**Plasmodium falciparum PF3D7_0214700 – Uncharacterized protein**

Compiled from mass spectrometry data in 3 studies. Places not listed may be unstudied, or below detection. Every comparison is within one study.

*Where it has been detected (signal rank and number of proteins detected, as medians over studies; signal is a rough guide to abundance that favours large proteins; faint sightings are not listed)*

  gametocytes	#980 of 4300 (1 study)
  cultured cells (Plasmodium falciparum with Homo sapiens)	#1600 of 2500 (1 study)

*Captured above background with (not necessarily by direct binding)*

  PhIL1-BirA-GFP with biotin vs wild-type 3D7 with biotin [streptavidin pull-downs from Plasmodium falciparum PfPhIL1-BirA-GFP blood-stage parasites vs streptavidin pull-downs from Plasmodium falciparum 3D7 blood-stage parasites]: 3x (n=2)